# Nonpolar lipids in baseline stool of peanut-allergic young children later not desensitized

Children aged one to four with peanut allergy took part in a randomized trial of daily peanut-flour oral immunotherapy against an oat-flour placebo, followed by a period of peanut avoidance and food challenges that classed each child by outcome. This page covers stool taken before dosing began from children who were neither desensitized at the end of dosing nor in remission after avoidance, measured by a late-eluting lipid method.

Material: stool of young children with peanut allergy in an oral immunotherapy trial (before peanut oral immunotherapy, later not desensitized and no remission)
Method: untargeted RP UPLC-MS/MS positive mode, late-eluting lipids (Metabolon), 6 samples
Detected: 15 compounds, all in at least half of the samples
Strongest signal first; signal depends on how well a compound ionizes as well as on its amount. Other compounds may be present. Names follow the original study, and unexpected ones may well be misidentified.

| Rank | Name |
| --- | --- |
| 1 | alpha-Tocopherol |
| 2 | gamma-Tocopherol or beta-Tocopherol |
| 3 | Cholest-4-en-3-one |
| 4 | DG 18:2_18:2 (tentative) |
| 5 | Sphinganine |
| 6 | Cer 18:1;O2/16:0 |
| 7 | beta-Sitosterol |
| 8 | Carotene diol |
| 9 | Cer 18:0;O2/16:0 |
| 10 | Pheophytin a |
| 11 | Stearoyl ethanolamide |
| 12 | delta-Tocopherol |
| 13 | SPB 16:0;O2 (tentative) |
| 14 | LPE 16:0 |
| 15 | LPC 16:0 |

Vitamin E forms (alpha- and gamma/beta-tocopherol) and the plant sterol beta-sitosterol point to dietary sources, and pheophytin a is a breakdown product of chlorophyll from green vegetables. Cholest-4-en-3-one is an intermediate of bacterial cholesterol conversion in the gut.